# ZEAMMB73_Zm00001d024379 Xyloglucan endotransglucosylase/hydrolase, Zea mays

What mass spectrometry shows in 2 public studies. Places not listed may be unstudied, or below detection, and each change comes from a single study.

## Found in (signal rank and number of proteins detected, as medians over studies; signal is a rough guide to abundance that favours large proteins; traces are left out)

* root	rank 2600 of 5200 (1 study)

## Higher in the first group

* drought (10 days) vs well-watered, in inbred B73 — RuBisCO-depleted leaf extracts of maize inbred B73 — 8.8-fold (n=3)
* drought (40% field capacity) vs ambient moisture (80% field capacity), both with autoclaved inoculum — roots of greenhouse-grown maize plants inoculated with Andropogon virginicus soil rhizobiota — 1.5-fold (n=3)

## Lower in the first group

* live vs autoclaved Andropogon inoculum, both under drought — roots of greenhouse-grown maize plants inoculated with Andropogon virginicus soil rhizobiota — 1.8-fold (n=3)